# si:ch211-241e1.3 (Si:ch211-241e1.3) in Danio rerio

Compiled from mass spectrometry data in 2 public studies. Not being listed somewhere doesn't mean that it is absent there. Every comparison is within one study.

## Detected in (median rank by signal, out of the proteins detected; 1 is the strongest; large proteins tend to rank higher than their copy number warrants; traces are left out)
- larval trunk  no. 1700 of 6800 (1 study)
- ventricle  no. 3100 of 5000 (1 study)
- atrium  no. 3500 of 5300 (1 study)